**CLUS Clusterin, Salmo salar [C0H9Y2]**

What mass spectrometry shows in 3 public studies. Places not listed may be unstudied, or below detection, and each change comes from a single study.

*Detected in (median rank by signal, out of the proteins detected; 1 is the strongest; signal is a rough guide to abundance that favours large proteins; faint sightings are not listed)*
  blood plasma	#200 of 370 (1 study)
  blood serum	#230 of 440 (1 study)
  pituitary gland	#4000 of 9400 (1 study)
  medulla oblongata	#5800 of 9100 (1 study)
  cerebellum	#6300 of 9300 (1 study)